Protein transport protein SEC9 (SEC9), Candida albicans

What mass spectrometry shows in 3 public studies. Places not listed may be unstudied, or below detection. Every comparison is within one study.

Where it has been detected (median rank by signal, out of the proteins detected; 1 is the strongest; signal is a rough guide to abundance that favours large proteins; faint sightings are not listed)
- cultured cells — rank 1600 of 3400 (2 studies, 1500 to 1600)
- bone marrow-derived macrophages (Mus musculus with Candida albicans) — rank 5600 of 9300 (1 study)

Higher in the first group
- Lee medium vs YNB minimal medium [Candida albicans SC5314 cells]: 2.4-fold (n=4)